Title: Sus scrofa Carboxypeptidase M (CPM)

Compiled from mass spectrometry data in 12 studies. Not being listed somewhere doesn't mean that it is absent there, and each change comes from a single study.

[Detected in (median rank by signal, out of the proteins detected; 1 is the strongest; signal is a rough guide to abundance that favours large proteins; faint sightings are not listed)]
• lung  rank 970 of 4600 (1 study)
• anterior pituitary cells  rank 1400 of 6400 (1 study)
• duodenum  rank 1300 of 3500 (1 study)
• lung  rank 1400 of 4200 (2 studies, 1400 to 1500)
• lung upper lobe  rank 1400 of 2900 (1 study)
• lung lower lobe  rank 1500 of 3200 (1 study)
• caudate nucleus  rank 2200 of 5100 (1 study)
• pancreas  rank 3000 of 6500 (2 studies, 2900 to 3100)
• endometrium  rank 2800 of 5100 (1 study)

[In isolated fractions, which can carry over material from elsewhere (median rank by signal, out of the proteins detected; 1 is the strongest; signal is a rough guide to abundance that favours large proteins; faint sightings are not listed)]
• milk, extracellular vesicles  rank 20 of 280 (1 study)
• gastric parietal cells, tubulovesicles  rank 240 of 2400 (1 study)
• gastric parietal cells, stimulation-associated vesicles  rank 420 of 2400 (1 study)